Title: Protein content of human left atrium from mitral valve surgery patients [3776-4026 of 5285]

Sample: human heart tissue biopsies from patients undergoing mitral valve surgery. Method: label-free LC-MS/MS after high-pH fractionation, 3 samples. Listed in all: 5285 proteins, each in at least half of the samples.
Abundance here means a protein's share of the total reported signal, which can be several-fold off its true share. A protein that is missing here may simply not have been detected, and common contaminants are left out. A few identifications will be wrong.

gene name,protein id,description,amount (ppm),found in
PBLD,P30039,Phenazine biosynthesis-like domain-containing protein,4.3,3/3
MTHFD2L,Q9H903,"Bifunctional methylenetetrahydrofolate dehydrogenase/cyclohydrolase 2, mitochondrial",4.3,3/3
PLCG2,P16885,"1-phosphatidylinositol 4,5-bisphosphate phosphodiesterase gamma-2",4.3,3/3
ACYP1,P07311,Acylphosphatase-1,4.3,3/3
USP4,Q13107,Ubiquitin carboxyl-terminal hydrolase 4,4.3,3/3
HOOK1,Q9UJC3,Protein Hook homolog 1,4.3,2/3
GEMIN5,Q8TEQ6,Gem-associated protein 5,4.3,3/3
NFIC,P08651,Nuclear factor 1 C-type,4.3,3/3
PIP4P2,Q8N4L2,"Type 2 phosphatidylinositol 4,5-bisphosphate 4-phosphatase",4.3,3/3
CARD19,Q96LW7,Caspase recruitment domain-containing protein 19,4.3,3/3
NCK1,P16333,SH2/SH3 adapter protein NCK1,4.3,3/3
SHBG,P04278,Sex hormone-binding globulin,4.3,3/3
UBE2H,P62256,Ubiquitin-conjugating enzyme E2 H,4.3,3/3
GON7,Q9BXV9,EKC/KEOPS complex subunit GON7,4.3,3/3
ULK3,Q6PHR2,Serine/threonine-protein kinase ULK3,4.3,3/3
PPP2R3A,Q06190,Serine/threonine-protein phosphatase 2A regulatory subunit B'' subunit alpha,4.3,3/3
TCEA1,P23193,Transcription elongation factor A protein 1,4.3,3/3
PLOD3,O60568,Multifunctional procollagen lysine hydroxylase and glycosyltransferase LH3,4.3,3/3
LYRM9,A8MSI8,LYR motif-containing protein 9,4.3,3/3
ZFR,Q96KR1,Zinc finger RNA-binding protein,4.3,3/3
DIP2A,Q14689,Disco-interacting protein 2 homolog A,4.3,3/3
UQCC3,Q6UW78,Ubiquinol-cytochrome-c reductase complex assembly factor 3,4.3,3/3
CADM1,Q9BY67,Cell adhesion molecule 1,4.3,3/3
SBF1,O95248,Myotubularin-related protein 5,4.3,3/3
ABI2,ENSP00000295851,abl-interactor 2,4.2,3/3
STT3A,P46977,Dolichyl-diphosphooligosaccharide--protein glycosyltransferase subunit STT3A,4.2,3/3
LARP7,Q4G0J3,La-related protein 7,4.2,3/3
SNX18,Q96RF0,Sorting nexin-18,4.2,3/3
COBLL1,Q53SF7,Cordon-bleu protein-like 1,4.2,3/3
BAG1,ENSP00000420514,BCL2-associated athanogene,4.2,3/3
CDC34,P49427,Ubiquitin-conjugating enzyme E2 R1,4.2,3/3
RIGI,O95786,Antiviral innate immune response receptor RIG-I,4.2,3/3
FASTKD2,Q9NYY8,"FAST kinase domain-containing protein 2, mitochondrial",4.2,3/3
INPP4A,ENSP00000074304,"inositol polyphosphate-4-phosphatase, type I, 107kDa",4.2,3/3
ITSN2,Q9NZM3,Intersectin-2,4.2,3/3
ERAP2,Q6P179,Endoplasmic reticulum aminopeptidase 2,4.2,2/3
CNTFR,P26992,Ciliary neurotrophic factor receptor subunit alpha,4.2,3/3
LAMTOR4,Q0VGL1,Ragulator complex protein LAMTOR4,4.2,3/3
RPAP3,Q9H6T3,RNA polymerase II-associated protein 3,4.2,3/3
UMPS,P11172,Uridine 5'-monophosphate synthase,4.2,3/3
CAPN5,ENSP00000278559,calpain 5,4.2,3/3
SAP18,O00422,Histone deacetylase complex subunit SAP18,4.2,3/3
MTM1,Q13496,Myotubularin,4.2,3/3
NUFIP2,Q7Z417,FMR1-interacting protein NUFIP2,4.2,3/3
FHIP2A,Q5W0V3,FHF complex subunit HOOK interacting protein 2A,4.2,3/3
SEPHS2,Q99611,"Selenide, water dikinase 2",4.2,3/3
FOXK1,P85037,Forkhead box protein K1,4.2,3/3
PPM1G,O15355,Protein phosphatase 1G,4.2,3/3
PECR,Q9BY49,Peroxisomal trans-2-enoyl-CoA reductase,4.1,2/3
NUMB,P49757,Protein numb homolog,4.1,3/3
DDHD2,O94830,Triacylglycerol hydrolase DDHD2,4.1,3/3
SYNRG,Q9UMZ2,Synergin gamma,4.1,3/3
COG7,P83436,Conserved oligomeric Golgi complex subunit 7,4.1,3/3
MELTF,P08582,Melanotransferrin,4.1,3/3
PYCR2,Q96C36,Pyrroline-5-carboxylate reductase 2,4.1,3/3
PTPRS,ENSP00000349932,"protein tyrosine phosphatase, receptor type, S",4.1,3/3
FNTB,P49356,Protein farnesyltransferase subunit beta,4.1,3/3
STX5,Q13190,Syntaxin-5,4.1,3/3
CDH11,P55287,Cadherin-11,4.1,2/3
SMAD2,Q15796,Mothers against decapentaplegic homolog 2,4.1,3/3
ATP11A,P98196,Phospholipid-transporting ATPase IH,4.1,3/3
CBFB,Q13951,Core-binding factor subunit beta,4.1,3/3
LCLAT1,Q6UWP7,Lysocardiolipin acyltransferase 1,4.1,3/3
TSC22D4,Q9Y3Q8,TSC22 domain family protein 4,4.1,3/3
TMEM177,Q53S58,Transmembrane protein 177,4.1,3/3
PI4K2A,Q9BTU6,Phosphatidylinositol 4-kinase type 2-alpha,4.1,3/3
FAM177A1,Q8N128,Protein FAM177A1,4.1,3/3
TEX264,Q9Y6I9,Testis-expressed protein 264,4.1,3/3
DENND10,Q8TCE6,DENN domain-containing protein 10,4.1,3/3
SRC,P12931,Proto-oncogene tyrosine-protein kinase Src,4.1,3/3
KIF16B,Q96L93,Kinesin-like protein KIF16B,4.1,2/3
TRIM3,O75382,Tripartite motif-containing protein 3,4.1,3/3
HLCS,P50747,Biotin--protein ligase,4,3/3
SMAP1,Q8IYB5,Stromal membrane-associated protein 1,4,3/3
ACBD5,Q5T8D3,Acyl-CoA-binding domain-containing protein 5,4,3/3
OMD,Q99983,Osteomodulin,4,3/3
COG4,ENSP00000315775,component of oligomeric golgi complex 4,4,3/3
FASTKD5,Q7L8L6,"FAST kinase domain-containing protein 5, mitochondrial",4,3/3
FBXO22,Q8NEZ5,F-box only protein 22,4,3/3
PDPK1,O15530,3-phosphoinositide-dependent protein kinase 1,4,3/3
ABCA6,Q8N139,ATP-binding cassette sub-family A member 6,4,3/3
INPP5J,Q15735,"Phosphatidylinositol 4,5-bisphosphate 5-phosphatase A",4,2/3
CAMP,ENSP00000296435,cathelicidin antimicrobial peptide,4,3/3
USP19,O94966,Ubiquitin carboxyl-terminal hydrolase 19,4,3/3
PEX14,O75381,Peroxisomal membrane protein PEX14,4,3/3
TIMP2,P16035,Metalloproteinase inhibitor 2,4,3/3
RGL2,O15211,Ral guanine nucleotide dissociation stimulator-like 2,4,3/3
ARL1,P40616,ADP-ribosylation factor-like protein 1,4,3/3
ELP3,Q9H9T3,Elongator complex protein 3,4,3/3
ELMO1,Q92556,Engulfment and cell motility protein 1,4,3/3
GPCPD1,Q9NPB8,Glycerophosphocholine phosphodiesterase GPCPD1,4,3/3
SELENOH,Q8IZQ5,Selenoprotein H,4,3/3
MRPL57,Q9BQC6,Large ribosomal subunit protein mL63,4,3/3
STK10,O94804,Serine/threonine-protein kinase 10,4,3/3
CLCN7,P51798,H(+)/Cl(-) exchange transporter 7,4,3/3
SPTLC1,O15269,Serine palmitoyltransferase 1,4,3/3
WDR45B,Q5MNZ6,WD repeat domain phosphoinositide-interacting protein 3,4,3/3
GLTP,Q9NZD2,Glycolipid transfer protein,4,3/3
TBC1D9B,Q66K14,TBC1 domain family member 9B,4,3/3
TUBGCP3,Q96CW5,Gamma-tubulin complex component 3,4,3/3
HBQ1,P09105,Hemoglobin subunit theta-1,4,3/3
PLCB3,Q01970,"1-phosphatidylinositol 4,5-bisphosphate phosphodiesterase beta-3",4,3/3
AIFM2,Q9BRQ8,Ferroptosis suppressor protein 1,3.9,3/3
RNF31,Q96EP0,E3 ubiquitin-protein ligase RNF31,3.9,3/3
GOPC,Q9HD26,Golgi-associated PDZ and coiled-coil motif-containing protein,3.9,3/3
CUX1,P39880,Homeobox protein cut-like 1,3.9,3/3
TUBB4A,P04350,Tubulin beta-4A chain,3.9,3/3
LGALS8,O00214,Galectin-8,3.9,3/3
SPPL2A,Q8TCT8,Signal peptide peptidase-like 2A,3.9,3/3
TOMM7,Q9P0U1,Mitochondrial import receptor subunit TOM7 homolog,3.9,3/3
CLNS1A,P54105,Methylosome subunit pICln,3.9,3/3
BTN3A3,O00478,Butyrophilin subfamily 3 member A3,3.9,3/3
FAM213B,ENSP00000413218,"family with sequence similarity 213, member B",3.9,3/3
CALB2,P22676,Calretinin,3.9,3/3
ITIH5,ENSP00000380333,"inter-alpha-trypsin inhibitor heavy chain family, member 5",3.9,3/3
DOCK6,Q96HP0,Dedicator of cytokinesis protein 6,3.9,2/3
SHC1,P29353,SHC-transforming protein 1,3.9,3/3
EFHD1,Q9BUP0,EF-hand domain-containing protein D1,3.9,3/3
GID8,Q9NWU2,Glucose-induced degradation protein 8 homolog,3.9,3/3
GIMAP8,Q8ND71,GTPase IMAP family member 8,3.9,3/3
GULP1,Q9UBP9,PTB domain-containing engulfment adapter protein 1,3.9,3/3
BID,P55957,BH3-interacting domain death agonist,3.9,3/3
ZFPL1,O95159,Zinc finger protein-like 1,3.9,3/3
DDX19B,Q9UMR2,ATP-dependent RNA helicase DDX19B,3.9,3/3
TUBGCP2,Q9BSJ2,Gamma-tubulin complex component 2,3.9,3/3
SMPD1,P17405,Sphingomyelin phosphodiesterase,3.9,3/3
C19orf25,Q9UFG5,UPF0449 protein C19orf25,3.8,3/3
GBP4,Q96PP9,Guanylate-binding protein 4,3.8,3/3
EGFR,P00533,Epidermal growth factor receptor,3.8,3/3
COA7,Q96BR5,Cytochrome c oxidase assembly factor 7,3.8,3/3
ICAM2,P13598,Intercellular adhesion molecule 2,3.8,2/3
POLR2E,P19388,"DNA-directed RNA polymerases I, II, and III subunit RPABC1",3.8,3/3
FCHO2,Q0JRZ9,F-BAR domain only protein 2,3.8,3/3
ADPRH,P54922,ADP-ribosylhydrolase ARH1,3.8,3/3
PLXNA4,Q9HCM2,Plexin-A4,3.8,3/3
F13B,P05160,Coagulation factor XIII B chain,3.8,3/3
NCDN,Q9UBB6,Neurochondrin,3.8,3/3
THBD,P07204,Thrombomodulin,3.8,3/3
KBTBD11,O94819,Kelch repeat and BTB domain-containing protein 11,3.8,3/3
TXLNA,P40222,Alpha-taxilin,3.8,3/3
FUCA1,P04066,Tissue alpha-L-fucosidase,3.8,3/3
TRIM26,Q12899,Tripartite motif-containing protein 26,3.8,3/3
ARF5,P84085,ADP-ribosylation factor 5,3.8,3/3
COMMD5,Q9GZQ3,COMM domain-containing protein 5,3.8,3/3
FCGR2B,P31994,Low affinity immunoglobulin gamma Fc region receptor II-b,3.8,3/3
LSM1,O15116,U6 snRNA-associated Sm-like protein LSm1,3.8,3/3
RIPK2,O43353,Receptor-interacting serine/threonine-protein kinase 2,3.8,3/3
FMNL3,Q8IVF7,Formin-like protein 3,3.8,3/3
NISCH,Q9Y2I1,Nischarin,3.8,3/3
PKN2,Q16513,Serine/threonine-protein kinase N2,3.8,3/3
SDHAF3,Q9NRP4,"Succinate dehydrogenase assembly factor 3, mitochondrial",3.8,3/3
HLA-DQB1,P01920,"HLA class II histocompatibility antigen, DQ beta 1 chain",3.8,2/3
GGACT,Q9BVM4,Gamma-glutamylaminecyclotransferase,3.8,3/3
SLC9A1,P19634,Sodium/hydrogen exchanger 1,3.7,3/3
CXCL12,P48061,Stromal cell-derived factor 1,3.7,3/3
TIMM10B,Q9Y5J6,Mitochondrial import inner membrane translocase subunit Tim10 B,3.7,3/3
LLGL1,Q15334,Lethal(2) giant larvae protein homolog 1,3.7,3/3
AQP1,P29972,Aquaporin-1,3.7,3/3
CD46,P15529,Membrane cofactor protein,3.7,3/3
MTX3,Q5HYI7,Metaxin-3,3.7,3/3
CADM3,Q8N126,Cell adhesion molecule 3,3.7,3/3
ARFGAP3,Q9NP61,ADP-ribosylation factor GTPase-activating protein 3,3.7,3/3
FGFR1,ENSP00000393312,fibroblast growth factor receptor 1,3.7,3/3
CIAO2B,Q9Y3D0,Cytosolic iron-sulfur assembly component 2B,3.7,3/3
IRF6,O14896,Interferon regulatory factor 6,3.7,3/3
PTBP2,Q9UKA9,Polypyrimidine tract-binding protein 2,3.7,3/3
SLC39A14,Q15043,Metal cation symporter ZIP14,3.7,3/3
TNFAIP2,Q03169,Tumor necrosis factor alpha-induced protein 2,3.7,3/3
PHYHD1,Q5SRE7,Phytanoyl-CoA dioxygenase domain-containing protein 1,3.7,3/3
TRUB1,Q8WWH5,Pseudouridylate synthase TRUB1,3.7,3/3
RNASET2,O00584,Ribonuclease T2,3.7,3/3
BCAS2,O75934,Pre-mRNA-splicing factor SPF27,3.7,3/3
SMAD4,Q13485,Mothers against decapentaplegic homolog 4,3.7,3/3
TRIAP1,O43715,TP53-regulated inhibitor of apoptosis 1,3.6,3/3
DTNB,O60941,Dystrobrevin beta,3.6,3/3
C1orf50,Q9BV19,Uncharacterized protein C1orf50,3.6,3/3
POLR2C,P19387,DNA-directed RNA polymerase II subunit RPB3,3.6,3/3
CCDC25,Q86WR0,Coiled-coil domain-containing protein 25,3.6,3/3
GANC,Q8TET4,Neutral alpha-glucosidase C,3.6,2/3
AFG2A,Q8NB90,ATPase family gene 2 protein homolog A,3.6,3/3
GPX8,Q8TED1,Probable glutathione peroxidase 8,3.6,3/3
RINT1,Q6NUQ1,RAD50-interacting protein 1,3.6,2/3
DPH5,Q9H2P9,Diphthine methyl ester synthase,3.6,3/3
LCN2,P80188,Neutrophil gelatinase-associated lipocalin,3.6,3/3
ASPG,Q86U10,60 kDa lysophospholipase,3.6,3/3
RAB8B,Q92930,Ras-related protein Rab-8B,3.6,3/3
NDE1,Q9NXR1,Nuclear distribution protein nudE homolog 1,3.6,3/3
SEC24A,O95486,Protein transport protein Sec24A,3.6,3/3
ASCC3,Q8N3C0,Activating signal cointegrator 1 complex subunit 3,3.6,3/3
TBC1D5,Q92609,TBC1 domain family member 5,3.6,3/3
ATXN10,Q9UBB4,Ataxin-10,3.6,3/3
PIGK,Q92643,GPI-anchor transamidase,3.6,3/3
CCDC43,Q96MW1,Coiled-coil domain-containing protein 43,3.6,3/3
LPGAT1,Q92604,Acyl-CoA:lysophosphatidylglycerol acyltransferase 1,3.6,3/3
DNAJB5,ENSP00000404079,"DnaJ (Hsp40) homolog, subfamily B, member 5",3.5,3/3
NOS3,P29474,Nitric oxide synthase 3,3.5,3/3
PAXX,Q9BUH6,Protein PAXX,3.5,3/3
PRPF3,O43395,U4/U6 small nuclear ribonucleoprotein Prp3,3.5,3/3
RABGEF1,ENSP00000370208,RAB guanine nucleotide exchange factor (GEF) 1,3.5,3/3
RNF7,Q9UBF6,RING-box protein 2,3.5,3/3
SARM1,Q6SZW1,NAD(+) hydrolase SARM1,3.5,3/3
CLIP2,Q9UDT6,CAP-Gly domain-containing linker protein 2,3.5,3/3
CDKN1B,P46527,Cyclin-dependent kinase inhibitor 1B,3.5,3/3
TFCP2,Q12800,Alpha-globin transcription factor CP2,3.5,3/3
DCUN1D2,Q6PH85,DCN1-like protein 2,3.5,3/3
PACSIN1,Q9BY11,Protein kinase C and casein kinase substrate in neurons protein 1,3.5,3/3
PDE4D,Q08499,"3',5'-cyclic-AMP phosphodiesterase 4D",3.5,3/3
ADISSP,Q9GZN8,Adipose-secreted signaling protein,3.5,3/3
LXN,Q9BS40,Latexin,3.5,3/3
COX18,ENSP00000425261,COX18 cytochrome C oxidase assembly factor,3.5,2/3
SNW1,Q13573,SNW domain-containing protein 1,3.5,3/3
RRAGA/RRAGB,Q7L523,Ras-related GTP-binding protein A,3.5,3/3
JMJD1C,Q15652,Probable JmjC domain-containing histone demethylation protein 2C,3.5,2/3
LRRC14B,A6NHZ5,Leucine-rich repeat-containing protein 14B,3.5,3/3
TRARG1,Q8IXB3,Trafficking regulator of GLUT4 1,3.5,2/3
LMAN2L,Q9H0V9,VIP36-like protein,3.5,3/3
COPZ2,Q9P299,Coatomer subunit zeta-2,3.5,3/3
IPO9,Q96P70,Importin-9,3.5,3/3
RBM20,Q5T481,RNA-binding protein 20,3.5,3/3
MMGT1,Q8N4V1,ER membrane protein complex subunit 5,3.5,3/3
CASP1,P29466,Caspase-1,3.5,3/3
MGME1,Q9BQP7,Mitochondrial genome maintenance exonuclease 1,3.5,3/3
CA8,P35219,Carbonic anhydrase-related protein,3.4,3/3
HSDL1,Q3SXM5,Inactive hydroxysteroid dehydrogenase-like protein 1,3.4,3/3
AVEN,Q9NQS1,Cell death regulator Aven,3.4,3/3
SF3B4,Q15427,Splicing factor 3B subunit 4,3.4,3/3
SLC12A7,Q9Y666,Solute carrier family 12 member 7,3.4,3/3
UBFD1,O14562,Ubiquitin domain-containing protein UBFD1,3.4,3/3
RUSF1,Q96GQ5,RUS family member 1,3.4,3/3
TUBA1C,Q9BQE3,Tubulin alpha-1C chain,3.4,3/3
FETUB,Q9UGM5,Fetuin-B,3.4,3/3
UBA7,P41226,Ubiquitin-like modifier-activating enzyme 7,3.4,3/3
MICU1,Q9BPX6,"Calcium uptake protein 1, mitochondrial",3.4,3/3
FOXRED1,Q96CU9,FAD-dependent oxidoreductase domain-containing protein 1,3.4,3/3
MTFMT,Q96DP5,"Methionyl-tRNA formyltransferase, mitochondrial",3.4,3/3
RNASE3,P12724,Eosinophil cationic protein,3.4,3/3
HLA-DQA1,P01909,"HLA class II histocompatibility antigen, DQ alpha 1 chain",3.4,3/3
RAB3IL1,Q8TBN0,Guanine nucleotide exchange factor for Rab-3A,3.4,3/3
TOR1B,O14657,Torsin-1B,3.4,3/3
GIMAP7,Q8NHV1,GTPase IMAP family member 7,3.4,3/3
RTN1,Q16799,Reticulon-1,3.4,3/3
AP2S1,P53680,AP-2 complex subunit sigma,3.4,2/3
DNASE2,O00115,Deoxyribonuclease-2-alpha,3.4,3/3
RAB5IF,Q9BUV8,GEL complex subunit OPTI,3.4,2/3
RELCH,Q9P260,RAB11-binding protein RELCH,3.4,3/3
FYTTD1,Q96QD9,UAP56-interacting factor,3.4,3/3
ERMP1,Q7Z2K6,Endoplasmic reticulum metallopeptidase 1,3.4,3/3
ADCK1,Q86TW2,AarF domain-containing protein kinase 1,3.4,3/3
SYNJ1,ENSP00000409667,synaptojanin 1,3.4,3/3
NGFR,P08138,Tumor necrosis factor receptor superfamily member 16,3.3,3/3
THBS2,P35442,Thrombospondin-2,3.3,2/3